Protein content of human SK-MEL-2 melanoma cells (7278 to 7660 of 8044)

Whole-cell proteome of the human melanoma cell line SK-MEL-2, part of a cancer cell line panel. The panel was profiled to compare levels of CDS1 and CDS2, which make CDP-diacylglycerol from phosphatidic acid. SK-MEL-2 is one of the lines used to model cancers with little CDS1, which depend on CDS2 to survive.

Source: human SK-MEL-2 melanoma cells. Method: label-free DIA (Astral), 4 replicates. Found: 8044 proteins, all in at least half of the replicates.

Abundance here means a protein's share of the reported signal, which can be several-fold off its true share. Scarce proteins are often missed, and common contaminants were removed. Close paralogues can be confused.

7278. TMEM208 – Transmembrane protein 208  1.8 ppm
7279. ZNF146 – Zinc finger protein OZF  1.8 ppm
7280. NFKBIA – NF-kappa-B inhibitor alpha  1.8 ppm
7281. FAM234B – Protein FAM234B  1.8 ppm
7282. ID1 – DNA-binding protein inhibitor ID-1  1.8 ppm
7283. ZNF34 – Zinc finger protein 34  1.8 ppm
7284. KIAA0586 – Protein TALPID3  1.8 ppm
7285. CCDC71 – Coiled-coil domain-containing protein 71  1.7 ppm
7286. HELB – DNA helicase B  1.7 ppm
7287. PTOV1 – Prostate tumor-overexpressed gene 1 protein  1.7 ppm
7288. PLCB1 – 1-phosphatidylinositol 4,5-bisphosphate phosphodiesterase beta-1  1.7 ppm
7289. CFAP418 – Cilia- and flagella-associated protein 418  1.7 ppm
7290. AP5S1 – AP-5 complex subunit sigma-1  1.7 ppm
7291. HASPIN – Serine/threonine-protein kinase haspin  1.7 ppm
7292. FYB1 – FYN-binding protein 1  1.7 ppm
7293. ING3 – Inhibitor of growth protein 3  1.7 ppm
7294. EME1 – Structure-specific endonuclease subunit EME1  1.7 ppm
7295. PSEN2 – Presenilin-2  1.7 ppm
7296. TMT1A – Thiol S-methyltransferase TMT1A  1.7 ppm
7297. TTC7B – Tetratricopeptide repeat protein 7B  1.7 ppm
7298. C19orf25 – UPF0449 protein C19orf25  1.7 ppm
7299. BLZF1 – Golgin-45  1.7 ppm
7300. MED22 – Mediator of RNA polymerase II transcription subunit 22  1.7 ppm
7301. CCDC117 – Coiled-coil domain-containing protein 117  1.7 ppm
7302. SHB – SH2 domain-containing adapter protein B  1.7 ppm
7303. DGKD – Diacylglycerol kinase delta  1.7 ppm
7304. NAA80 – N-alpha-acetyltransferase 80  1.7 ppm
7305. FBXO41 – F-box only protein 41  1.7 ppm
7306. SLC39A10 – Zinc transporter ZIP10  1.7 ppm
7307. FGF2 – Fibroblast growth factor 2  1.7 ppm
7308. NCOA1 – Nuclear receptor coactivator 1  1.7 ppm
7309. C1orf50 – Uncharacterized protein C1orf50  1.7 ppm
7310. SUPT20H – Transcription factor SPT20 homolog  1.7 ppm
7311. RAD51D – DNA repair protein RAD51 homolog 4  1.7 ppm
7312. DENND5B – DENN domain-containing protein 5B  1.7 ppm
7313. SPRY2 – Protein sprouty homolog 2  1.7 ppm
7314. ZNF672 – Zinc finger protein 672  1.7 ppm
7315. COQ2 – 4-hydroxybenzoate polyprenyltransferase, mitochondrial  1.7 ppm
7316. ARID5B – AT-rich interactive domain-containing protein 5B  1.7 ppm
7317. NKAPD1 – Uncharacterized protein NKAPD1  1.7 ppm
7318. YJU2B – Probable splicing factor YJU2B  1.7 ppm
7319. FOXP1 – Forkhead box protein P1  1.7 ppm
7320. TTYH3 – Protein tweety homolog 3  1.7 ppm
7321. KAT14 – Cysteine-rich protein 2-binding protein  1.7 ppm
7322. GALNT3 – Polypeptide N-acetylgalactosaminyltransferase 3  1.7 ppm
7323. CRCP – DNA-directed RNA polymerase III subunit RPC9  1.7 ppm
7324. RTTN – Rotatin  1.7 ppm
7325. SDCCAG8 – Serologically defined colon cancer antigen 8  1.7 ppm
7326. ZDHHC17 – Palmitoyltransferase ZDHHC17  1.7 ppm
7327. FBXL14 – F-box/LRR-repeat protein 14  1.7 ppm
7328. ZBED5 – Zinc finger BED domain-containing protein 5  1.6 ppm
7329. STYX – Serine/threonine/tyrosine-interacting protein  1.6 ppm
7330. XYLT2 – Xylosyltransferase 2  1.6 ppm
7331. RILPL1 – RILP-like protein 1  1.6 ppm
7332. IFFO1/IFFO2 – Non-homologous end joining factor IFFO1  1.6 ppm
7333. FZD7 – Frizzled-7  1.6 ppm
7334. ST3GAL5 – Lactosylceramide alpha-2,3-sialyltransferase  1.6 ppm
7335. ATF2 – Cyclic AMP-dependent transcription factor ATF-2  1.6 ppm
7336. SPPL2B – Signal peptide peptidase-like 2B  1.6 ppm
7337. DLC1 – Rho GTPase-activating protein 7  1.6 ppm
7338. ZFYVE9 – Zinc finger FYVE domain-containing protein 9  1.6 ppm
7339. KBTBD11 – Kelch repeat and BTB domain-containing protein 11  1.6 ppm
7340. TRAF5 – TNF receptor-associated factor 5  1.6 ppm
7341. ABHD14A – Protein ABHD14A  1.6 ppm
7342. KDM8 – Bifunctional peptidase and arginyl-hydroxylase JMJD5  1.6 ppm
7343. KIF3C – Kinesin-like protein KIF3C  1.6 ppm
7344. PXMP4 – Peroxisomal membrane protein 4  1.6 ppm
7345. PIGBOS1 – Protein PIGBOS1  1.6 ppm
7346. EXT1 – Exostosin-1  1.6 ppm
7347. BMPR2 – Bone morphogenetic protein receptor type-2  1.6 ppm
7348. CENPN – Centromere protein N  1.6 ppm
7349. TNFAIP1 – BTB/POZ domain-containing adapter for CUL3-mediated RhoA degradation protein 2  1.6 ppm
7350. INIP – SOSS complex subunit C  1.6 ppm
7351. VWA5A – von Willebrand factor A domain-containing protein 5A  1.6 ppm
7352. CLCN6 – H(+)/Cl(-) exchange transporter 6  1.6 ppm
7353. AP5M1 – AP-5 complex subunit mu-1  1.6 ppm
7354. CINP – Cyclin-dependent kinase 2-interacting protein  1.6 ppm
7355. SRPX – Sushi repeat-containing protein SRPX  1.6 ppm
7356. SMIM8 – Small integral membrane protein 8  1.6 ppm
7357. FAM222B – Protein FAM222B  1.6 ppm
7358. SH3BGRL2 – SH3 domain-binding glutamic acid-rich-like protein 2  1.6 ppm
7359. KDM6A – Lysine-specific demethylase 6A  1.6 ppm
7360. RBKS – Ribokinase  1.6 ppm
7361. R3HDM1 – R3H domain-containing protein 1  1.6 ppm
7362. AP3S2 – AP-3 complex subunit sigma-2  1.6 ppm
7363. GPR137B – Integral membrane protein GPR137B  1.6 ppm
7364. TRAF3IP2 – E3 ubiquitin ligase TRAF3IP2  1.6 ppm
7365. MFHAS1 – Malignant fibrous histiocytoma-amplified sequence 1  1.6 ppm
7366. TIGD1 – Tigger transposable element-derived protein 1  1.6 ppm
7367. TRIM13 – E3 ubiquitin-protein ligase TRIM13  1.6 ppm
7368. C2orf76 – UPF0538 protein C2orf76  1.6 ppm
7369. RGS14 – Regulator of G-protein signaling 14  1.6 ppm
7370. GLYCTK – Glycerate kinase  1.6 ppm
7371. TANK – TRAF family member-associated NF-kappa-B activator  1.6 ppm
7372. SLF2 – SMC5-SMC6 complex localization factor protein 2  1.5 ppm
7373. PDP2 – [Pyruvate dehydrogenase [acetyl-transferring]]-phosphatase 2, mitochondrial  1.5 ppm
7374. IL6ST – Interleukin-6 receptor subunit beta  1.5 ppm
7375. SHPRH – E3 ubiquitin-protein ligase SHPRH  1.5 ppm
7376. ATP23 – Mitochondrial inner membrane protease ATP23 homolog  1.5 ppm
7377. BBC3 – Bcl-2-binding component 3, isoforms 1/2  1.5 ppm
7378. FXN – Frataxin, mitochondrial  1.5 ppm
7379. ZHX1 – Zinc fingers and homeoboxes protein 1  1.5 ppm
7380. USP20 – Ubiquitin carboxyl-terminal hydrolase 20  1.5 ppm
7381. OCC1 – Overexpressed in colon carcinoma 1 protein  1.5 ppm
7382. IFT57 – Intraflagellar transport protein 57 homolog  1.5 ppm
7383. KLHDC10 – Kelch domain-containing protein 10  1.5 ppm
7384. KAT2B – Histone acetyltransferase KAT2B  1.5 ppm
7385. ABHD13 – Protein ABHD13  1.5 ppm
7386. DIP2C – Disco-interacting protein 2 homolog C  1.5 ppm
7387. ENKD1 – Enkurin domain-containing protein 1  1.5 ppm
7388. JARID2 – Protein Jumonji  1.5 ppm
7389. SLC35B3 – Adenosine 3'-phospho 5'-phosphosulfate transporter 2  1.5 ppm
7390. LSM11 – U7 snRNA-associated Sm-like protein LSm11  1.5 ppm
7391. GALNT10 – Polypeptide N-acetylgalactosaminyltransferase 10  1.5 ppm
7392. PLD2 – Phospholipase D2  1.5 ppm
7393. NDFIP2 – NEDD4 family-interacting protein 2  1.5 ppm
7394. RUSC2 – AP-4 complex accessory subunit RUSC2  1.5 ppm
7395. MTMR4 – Phosphatidylinositol-3,5-bisphosphate 3-phosphatase MTMR4  1.5 ppm
7396. STK35 – Serine/threonine-protein kinase 35  1.5 ppm
7397. YBX2 – Y-box-binding protein 2  1.5 ppm
7398. ZER1 – Protein zer-1 homolog  1.5 ppm
7399. TRMT2B – tRNA (uracil-5-)-methyltransferase homolog B  1.5 ppm
7400. FBRS – Probable fibrosin-1  1.5 ppm
7401. NCOA4 – Nuclear receptor coactivator 4  1.5 ppm
7402. SNX21 – Sorting nexin-21  1.5 ppm
7403. ZNF3 – Zinc finger protein 3  1.5 ppm
7404. JRKL – Jerky protein homolog-like  1.5 ppm
7405. CSPP1 – Centrosome and spindle pole-associated protein 1  1.5 ppm
7406. SNX19 – Sorting nexin-19  1.5 ppm
7407. SENP6 – Sentrin-specific protease 6  1.5 ppm
7408. INO80C – INO80 complex subunit C  1.5 ppm
7409. BRI3 – Membrane protein BRI3  1.5 ppm
7410. FGF13 – Fibroblast growth factor 13  1.5 ppm
7411. IPPK – Inositol-pentakisphosphate 2-kinase  1.5 ppm
7412. CADPS2 – Calcium-dependent secretion activator 2  1.5 ppm
7413. DTWD1 – tRNA-uridine aminocarboxypropyltransferase 1  1.5 ppm
7414. FZR1 – Fizzy-related protein homolog  1.5 ppm
7415. TXNDC11 – Thioredoxin domain-containing protein 11  1.5 ppm
7416. SEMA6A – Semaphorin-6A  1.5 ppm
7417. NEIL3 – Endonuclease 8-like 3  1.5 ppm
7418. TTC31 – Tetratricopeptide repeat protein 31  1.4 ppm
7419. TUFT1 – Tuftelin  1.4 ppm
7420. CCNL2 – Cyclin-L2  1.4 ppm
7421. CHIC2 – Cysteine-rich hydrophobic domain-containing protein 2  1.4 ppm
7422. COX11 – Cytochrome c oxidase assembly protein COX11, mitochondrial  1.4 ppm
7423. CBLB – E3 ubiquitin-protein ligase CBL-B  1.4 ppm
7424. TICRR – Treslin  1.4 ppm
7425. SFMBT1 – Scm-like with four MBT domains protein 1  1.4 ppm
7426. MUS81 – Structure-specific endonuclease subunit MUS81  1.4 ppm
7427. PLEKHM1 – Pleckstrin homology domain-containing family M member 1  1.4 ppm
7428. TBL1X – F-box-like/WD repeat-containing protein TBL1X  1.4 ppm
7429. ING2 – Inhibitor of growth protein 2  1.4 ppm
7430. LIMK1 – LIM domain kinase 1  1.4 ppm
7431. DPY19L4 – Probable C-mannosyltransferase DPY19L4  1.4 ppm
7432. PPP1R35 – Protein phosphatase 1 regulatory subunit 35  1.4 ppm
7433. ATP9B – Probable phospholipid-transporting ATPase IIB  1.4 ppm
7434. MSRB3 – Methionine-R-sulfoxide reductase B3  1.4 ppm
7435. PLEKHB2 – Pleckstrin homology domain-containing family B member 2  1.4 ppm
7436. BANP – Protein BANP  1.4 ppm
7437. CTDSP1 – Carboxy-terminal domain RNA polymerase II polypeptide A small phosphatase 1  1.4 ppm
7438. TMEM126B – Complex I assembly factor TMEM126B, mitochondrial  1.4 ppm
7439. ATG14 – Beclin 1-associated autophagy-related key regulator  1.4 ppm
7440. RWDD3 – RWD domain-containing protein 3  1.4 ppm
7441. TM2D1 – TM2 domain-containing protein 1  1.4 ppm
7442. TRPM4 – Transient receptor potential cation channel subfamily M member 4  1.4 ppm
7443. TSPAN13 – Tetraspanin-13  1.4 ppm
7444. RADX – RPA-related protein RADX  1.4 ppm
7445. UPRT – Uracil phosphoribosyltransferase homolog  1.4 ppm
7446. SSBP4 – Single-stranded DNA-binding protein 4  1.4 ppm
7447. PGAP2 – Acyltransferase PGAP2  1.4 ppm
7448. KATNBL1 – KATNB1-like protein 1  1.4 ppm
7449. BICRA – BRD4-interacting chromatin-remodeling complex-associated protein  1.4 ppm
7450. RECQL4 – ATP-dependent DNA helicase Q4  1.4 ppm
7451. GPSM2 – G-protein-signaling modulator 2  1.4 ppm
7452. PDE8A – High affinity cAMP-specific and IBMX-insensitive 3',5'-cyclic phosphodiesterase 8A  1.4 ppm
7453. ACTR3B – Actin-related protein 3B  1.4 ppm
7454. MSL2 – E3 ubiquitin-protein ligase MSL2  1.4 ppm
7455. TANGO2 – Transport and Golgi organization protein 2 homolog  1.3 ppm
7456. INO80B – INO80 complex subunit B  1.3 ppm
7457. JADE1 – Protein Jade-1  1.3 ppm
7458. RUSC1 – AP-4 complex accessory subunit RUSC1  1.3 ppm
7459. DONSON – Protein downstream neighbor of Son  1.3 ppm
7460. RUNX2 – Runt-related transcription factor 2  1.3 ppm
7461. TSTD2 – Thiosulfate sulfurtransferase/rhodanese-like domain-containing protein 2  1.3 ppm
7462. NIN – Ninein  1.3 ppm
7463. WSB2 – WD repeat and SOCS box-containing protein 2  1.3 ppm
7464. ZC4H2 – Zinc finger C4H2 domain-containing protein  1.3 ppm
7465. LHFPL2 – LHFPL tetraspan subfamily member 2 protein  1.3 ppm
7466. PCGF1 – Polycomb group RING finger protein 1  1.3 ppm
7467. KLHL21 – Kelch-like protein 21  1.3 ppm
7468. TMEM102 – Transmembrane protein 102  1.3 ppm
7469. TNFAIP8L1 – Tumor necrosis factor alpha-induced protein 8-like protein 1  1.3 ppm
7470. CLN8 – Protein CLN8  1.3 ppm
7471. LMBR1 – Limb region 1 protein homolog  1.3 ppm
7472. TRAF3IP1 – TRAF3-interacting protein 1  1.3 ppm
7473. DVL1/DVL1P1 – Segment polarity protein dishevelled homolog DVL-1  1.3 ppm
7474. FBXW4 – F-box/WD repeat-containing protein 4  1.3 ppm
7475. CAMKMT – Calmodulin-lysine N-methyltransferase  1.3 ppm
7476. CNTNAP3/CNTNAP3B – Contactin-associated protein-like 3  1.3 ppm
7477. ENGASE – Cytosolic endo-beta-N-acetylglucosaminidase  1.3 ppm
7478. CYP2J2 – Cytochrome P450 2J2  1.3 ppm
7479. PELI2 – E3 ubiquitin-protein ligase pellino homolog 2  1.3 ppm
7480. ZNF414 – Zinc finger protein 414  1.3 ppm
7481. CTDSPL – CTD small phosphatase-like protein  1.3 ppm
7482. SLC9A8 – Sodium/hydrogen exchanger 8  1.3 ppm
7483. ZNF710 – Zinc finger protein 710  1.3 ppm
7484. E2F6 – Transcription factor E2F6  1.3 ppm
7485. BRF2 – Transcription factor IIIB 50 kDa subunit  1.3 ppm
7486. ENTPD5 – Nucleoside diphosphate phosphatase ENTPD5  1.3 ppm
7487. LARP1B – La-related protein 1B  1.3 ppm
7488. MCL1 – Induced myeloid leukemia cell differentiation protein Mcl-1  1.3 ppm
7489. AKAP7 – A-kinase anchor protein 7 isoform gamma  1.3 ppm
7490. PLSCR4 – Phospholipid scramblase 4  1.3 ppm
7491. RAB3IL1 – Guanine nucleotide exchange factor for Rab-3A  1.3 ppm
7492. RGS1 – Regulator of G-protein signaling 1  1.3 ppm
7493. MKRN1 – E3 ubiquitin-protein ligase makorin-1  1.3 ppm
7494. CLCN2 – Chloride channel protein 2  1.3 ppm
7495. MRFAP1L2 – MORF4 family associated protein 1 like 2  1.3 ppm
7496. IFT88 – Intraflagellar transport protein 88 homolog  1.3 ppm
7497. NR1H3/NR1H2 – Oxysterols receptor LXR-alpha  1.3 ppm
7498. TADA2A – Transcriptional adapter 2-alpha  1.3 ppm
7499. BST1 – ADP-ribosyl cyclase/cyclic ADP-ribose hydrolase 2  1.3 ppm
7500. ZNF292 – Zinc finger protein 292  1.3 ppm
7501. ARHGEF26 – Rho guanine nucleotide exchange factor 26  1.3 ppm
7502. PLXDC2 – Plexin domain-containing protein 2  1.3 ppm
7503. PPIP5K1 – Inositol hexakisphosphate and diphosphoinositol-pentakisphosphate kinase 1  1.3 ppm
7504. NAPRT – Nicotinate phosphoribosyltransferase  1.2 ppm
7505. CFAP410 – Cilia- and flagella-associated protein 410  1.2 ppm
7506. GATA4 – Transcription factor GATA-4  1.2 ppm
7507. EMP3 – Epithelial membrane protein 3  1.2 ppm
7508. ACOT11 – Acyl-coenzyme A thioesterase 11  1.2 ppm
7509. TMCC3 – Transmembrane and coiled-coil domain protein 3  1.2 ppm
7510. TMEM231 – Transmembrane protein 231  1.2 ppm
7511. FAM117B – Protein FAM117B  1.2 ppm
7512. CRTC3 – CREB-regulated transcription coactivator 3  1.2 ppm
7513. MOXD1 – DBH-like monooxygenase protein 1  1.2 ppm
7514. GNB5 – Guanine nucleotide-binding protein subunit beta-5  1.2 ppm
7515. PTPN21 – Tyrosine-protein phosphatase non-receptor type 21  1.2 ppm
7516. ZFHX3 – Zinc finger homeobox protein 3  1.2 ppm
7517. CAND2 – Cullin-associated NEDD8-dissociated protein 2  1.2 ppm
7518. VPS54 – Vacuolar protein sorting-associated protein 54  1.2 ppm
7519. DMXL2 – DmX-like protein 2  1.2 ppm
7520. STOML1 – Stomatin-like protein 1  1.2 ppm
7521. GAREM1 – GRB2-associated and regulator of MAPK protein 1  1.2 ppm
7522. ICE1 – Little elongation complex subunit 1  1.2 ppm
7523. RAB30 – Ras-related protein Rab-30  1.2 ppm
7524. TFE3 – Transcription factor E3  1.2 ppm
7525. SGMS1 – Phosphatidylcholine:ceramide cholinephosphotransferase 1  1.2 ppm
7526. EVI2B – Protein EVI2B  1.2 ppm
7527. RABL2A/RABL2B – Rab-like protein 2A  1.2 ppm
7528. SBF2 – Myotubularin-related protein 13  1.2 ppm
7529. ITPKC – Inositol-trisphosphate 3-kinase C  1.2 ppm
7530. SNX25 – Sorting nexin-25  1.2 ppm
7531. USP42 – Ubiquitin carboxyl-terminal hydrolase 42  1.2 ppm
7532. DNAJC25 – DnaJ homolog subfamily C member 25  1.2 ppm
7533. KLHL15 – Kelch-like protein 15  1.2 ppm
7534. AGO4/AGO3/AGO1 – Protein argonaute-4  1.2 ppm
7535. DEPDC1 – DEP domain-containing protein 1A  1.2 ppm
7536. CEP20 – Centrosomal protein 20  1.2 ppm
7537. ANKRD13D – Ankyrin repeat domain-containing protein 13D  1.2 ppm
7538. STRADA – STE20-related kinase adapter protein alpha  1.2 ppm
7539. DLG3 – Disks large homolog 3  1.2 ppm
7540. EDEM2 – ER degradation-enhancing alpha-mannosidase-like protein 2  1.2 ppm
7541. SKA2 – Spindle and kinetochore-associated protein 2  1.2 ppm
7542. ZNF646 – Zinc finger protein 646  1.2 ppm
7543. MYADM – Myeloid-associated differentiation marker  1.2 ppm
7544. EFHD1 – EF-hand domain-containing protein D1  1.2 ppm
7545. DESI2 – Deubiquitinase DESI2  1.2 ppm
7546. LONRF2 – LON peptidase N-terminal domain and RING finger protein 2  1.2 ppm
7547. KBTBD6/KBTBD7 – Kelch repeat and BTB domain-containing protein 6  1.2 ppm
7548. HRH1 – Histamine H1 receptor  1.2 ppm
7549. TCAF2 – TRPM8 channel-associated factor 2  1.2 ppm
7550. CCDC90B – Coiled-coil domain-containing protein 90B, mitochondrial  1.2 ppm
7551. SLX4IP – Protein SLX4IP  1.2 ppm
7552. ANKRD49 – Ankyrin repeat domain-containing protein 49  1.2 ppm
7553. TAF1A – TATA box-binding protein-associated factor RNA polymerase I subunit A  1.2 ppm
7554. NBR1 – Next to BRCA1 gene 1 protein  1.2 ppm
7555. ZBTB40 – Zinc finger and BTB domain-containing protein 40  1.2 ppm
7556. FANCL – E3 ubiquitin-protein ligase FANCL  1.2 ppm
7557. SLCO4A1 – Solute carrier organic anion transporter family member 4A1  1.2 ppm
7558. SLC2A13 – Proton myo-inositol cotransporter  1.2 ppm
7559. CCDC28A – Coiled-coil domain-containing protein 28A  1.2 ppm
7560. RC3H2 – Roquin-2  1.1 ppm
7561. SEMA7A – Semaphorin-7A  1.1 ppm
7562. KDM4B – Lysine-specific demethylase 4B  1.1 ppm
7563. RAD54L – DNA repair and recombination protein RAD54-like  1.1 ppm
7564. CDCA4 – Cell division cycle-associated protein 4  1.1 ppm
7565. TAF1C – TATA box-binding protein-associated factor RNA polymerase I subunit C  1.1 ppm
7566. FRRS1L – DOMON domain-containing protein FRRS1L  1.1 ppm
7567. TMCC1 – Transmembrane and coiled-coil domains protein 1  1.1 ppm
7568. RPUSD1 – RNA pseudouridylate synthase domain-containing protein 1  1.1 ppm
7569. ZNF276 – Zinc finger protein 276  1.1 ppm
7570. MEGF8 – Multiple epidermal growth factor-like domains protein 8  1.1 ppm
7571. CEP57 – Centrosomal protein of 57 kDa  1.1 ppm
7572. C2CD2 – C2 domain-containing protein 2  1.1 ppm
7573. RNF167 – E3 ubiquitin-protein ligase RNF167  1.1 ppm
7574. NEDD9 – Enhancer of filamentation 1  1.1 ppm
7575. PTTG1 – Securin  1.1 ppm
7576. SETD9 – SET domain-containing protein 9  1.1 ppm
7577. GLIPR1 – Glioma pathogenesis-related protein 1  1.1 ppm
7578. MBTD1 – MBT domain-containing protein 1  1.1 ppm
7579. SENP7 – Sentrin-specific protease 7  1.1 ppm
7580. CAPN15 – Calpain-15  1.1 ppm
7581. PANK1 – Pantothenate kinase 1  1.1 ppm
7582. FGGY – FGGY carbohydrate kinase domain-containing protein  1.1 ppm
7583. DEF8 – Differentially expressed in FDCP 8 homolog  1.1 ppm
7584. MFSD9 – Major facilitator superfamily domain-containing protein 9  1.1 ppm
7585. TADA2B – Transcriptional adapter 2-beta  1.1 ppm
7586. KPNA5 – Importin subunit alpha-6  1.1 ppm
7587. DTX3 – Probable E3 ubiquitin-protein ligase DTX3  1.1 ppm
7588. SRSF8 – Serine/arginine-rich splicing factor 8  1.1 ppm
7589. RIN3 – Ras and Rab interactor 3  1 ppm
7590. MSANTD3 – Myb/SANT-like DNA-binding domain-containing protein 3  1 ppm
7591. PCNX3 – Pecanex-like protein 3  1 ppm
7592. CYB561A3 – Lysosomal membrane ascorbate-dependent ferrireductase CYB561A3  1 ppm
7593. AEN – Apoptosis-enhancing nuclease  1 ppm
7594. IMMP2L – Mitochondrial inner membrane protease subunit 2  1 ppm
7595. ZBTB20 – Zinc finger and BTB domain-containing protein 20  1 ppm
7596. TDG – G/T mismatch-specific thymine DNA glycosylase  1 ppm
7597. WDFY2 – WD repeat and FYVE domain-containing protein 2  1 ppm
7598. NBEA – Neurobeachin  1 ppm
7599. GAS2L1 – GAS2-like protein 1  1 ppm
7600. SKI – Ski oncogene  1 ppm
7601. ARMC5 – Armadillo repeat-containing protein 5  1 ppm
7602. MEF2A – Myocyte-specific enhancer factor 2A  1 ppm
7603. SPATA33 – Spermatogenesis-associated protein 33  1 ppm
7604. FEM1A – Protein fem-1 homolog A  1 ppm
7605. OGG1 – N-glycosylase/DNA lyase  1 ppm
7606. SIAH1 – E3 ubiquitin-protein ligase SIAH1  1 ppm
7607. POLR2J3/POLR2J/POLR2J2 – DNA-directed RNA polymerase II subunit RPB11-b2  0.99 ppm
7608. KIF24 – Kinesin-like protein KIF24  0.99 ppm
7609. ING5 – Inhibitor of growth protein 5  0.99 ppm
7610. DNAJC14 – DnaJ homolog subfamily C member 14  0.99 ppm
7611. DAXX – Death domain-associated protein 6  0.99 ppm
7612. ASNSD1 – Asparagine synthetase domain-containing protein 1  0.99 ppm
7613. PHLDB3 – Pleckstrin homology-like domain family B member 3  0.98 ppm
7614. JMJD7 – Bifunctional peptidase and (3S)-lysyl hydroxylase JMJD7  0.98 ppm
7615. PLSCR3 – Phospholipid scramblase 3  0.97 ppm
7616. ANKRD9 – Ankyrin repeat domain-containing protein 9  0.97 ppm
7617. ARHGAP32 – Rho GTPase-activating protein 32  0.97 ppm
7618. TRPM7 – Transient receptor potential cation channel subfamily M member 7  0.97 ppm
7619. ZBTB17 – Zinc finger and BTB domain-containing protein 17  0.96 ppm
7620. STN1 – CST complex subunit STN1  0.96 ppm
7621. ABTB2 – Ankyrin repeat and BTB/POZ domain-containing protein 2  0.96 ppm
7622. PIP5K1C – Phosphatidylinositol 4-phosphate 5-kinase type-1 gamma  0.96 ppm
7623. CHST12 – Carbohydrate sulfotransferase 12  0.96 ppm
7624. PER1 – Period circadian protein homolog 1  0.95 ppm
7625. ZNF652 – Zinc finger protein 652  0.94 ppm
7626. MAST3 – Microtubule-associated serine/threonine-protein kinase 3  0.94 ppm
7627. ENTPD4 – Ectonucleoside triphosphate diphosphohydrolase 4  0.94 ppm
7628. NACC2 – Nucleus accumbens-associated protein 2  0.93 ppm
7629. PRMT2 – Protein arginine N-methyltransferase 2  0.93 ppm
7630. MIER3 – Mesoderm induction early response protein 3  0.93 ppm
7631. ZNG1B/ZNG1A – Zinc-regulated GTPase metalloprotein activator 1B  0.92 ppm
7632. RHBDF2 – Inactive rhomboid protein 2  0.92 ppm
7633. THAP4 – Peroxynitrite isomerase THAP4  0.92 ppm
7634. IFT52 – Intraflagellar transport protein 52 homolog  0.92 ppm
7635. ZDHHC18 – Palmitoyltransferase ZDHHC18  0.91 ppm
7636. DZIP3 – E3 ubiquitin-protein ligase DZIP3  0.91 ppm
7637. TMEM175 – Endosomal/lysosomal proton channel TMEM175  0.91 ppm
7638. FHIT – Bis(5'-adenosyl)-triphosphatase  0.91 ppm
7639. TPP1 – Tripeptidyl-peptidase 1  0.9 ppm
7640. TMCO4 – Transmembrane and coiled-coil domain-containing protein 4  0.9 ppm
7641. KLHL24 – Kelch-like protein 24  0.9 ppm
7642. MBTPS1 – Membrane-bound transcription factor site-1 protease  0.9 ppm
7643. VPS13B – Intermembrane lipid transfer protein VPS13B  0.9 ppm
7644. FHIP2B – FHF complex subunit HOOK-interacting protein 2B  0.89 ppm
7645. DENND4B – DENN domain-containing protein 4B  0.89 ppm
7646. ARHGAP11A – Rho GTPase-activating protein 11A  0.89 ppm
7647. SEMA6B – Semaphorin-6B  0.89 ppm
7648. PROSER1 – Proline and serine-rich protein 1  0.89 ppm
7649. TIAM1 – Rho guanine nucleotide exchange factor TIAM1  0.88 ppm
7650. ZNF324 – Zinc finger protein 324A  0.88 ppm
7651. ZDHHC14 – Palmitoyltransferase ZDHHC14  0.88 ppm
7652. BTN3A1 – Butyrophilin subfamily 3 member A1  0.88 ppm
7653. FBXL19 – F-box/LRR-repeat protein 19  0.87 ppm
7654. BTBD2 – BTB/POZ domain-containing protein 2  0.87 ppm
7655. KLHL8 – Kelch-like protein 8  0.87 ppm
7656. BRCA2 – Breast cancer type 2 susceptibility protein  0.87 ppm
7657. DNAJB9 – DnaJ homolog subfamily B member 9  0.86 ppm
7658. DUSP22 – Dual specificity protein phosphatase 22  0.86 ppm
7659. SH2B3 – SH2B adapter protein 3  0.86 ppm
7660. PEX7 – Peroxisomal targeting signal 2 receptor  0.86 ppm